## Danio rerio serpine1 Plasminogen activator inhibitor 1

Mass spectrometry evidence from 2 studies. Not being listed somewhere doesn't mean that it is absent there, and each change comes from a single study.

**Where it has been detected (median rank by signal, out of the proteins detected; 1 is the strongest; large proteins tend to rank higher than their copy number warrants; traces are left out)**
larval trunk: #1600 of 5700 (1 study)
PAC2 cells: #2000 of 6400 (1 study)

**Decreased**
day 14 (stationary phase) vs day 8 (exponential phase) — zebrafish PAC2 embryonic cell line cultured cells — 2.2× (n=4)
day 28 (late stationary phase) vs day 4 (early exponential phase) — zebrafish PAC2 embryonic cell line cultured cells — 2.6× (n=3)
day 18 (early stationary phase) vs day 7 (mid-exponential phase) — zebrafish PAC2 embryonic cell line cultured cells — 1.7× (n=3)